== LOC123044021 ATP synthase subunit gamma mitochondrial, Triticum aestivum ==

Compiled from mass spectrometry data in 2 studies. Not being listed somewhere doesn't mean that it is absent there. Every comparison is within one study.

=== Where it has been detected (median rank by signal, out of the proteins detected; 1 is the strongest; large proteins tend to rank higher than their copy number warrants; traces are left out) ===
- leaf; rank 120 of 4100 (1 study)
- wheat flour; rank 530 of 1900 (1 study)
- sourdough (microbial community with Triticum aestivum); rank 1600 of 2500 (1 study)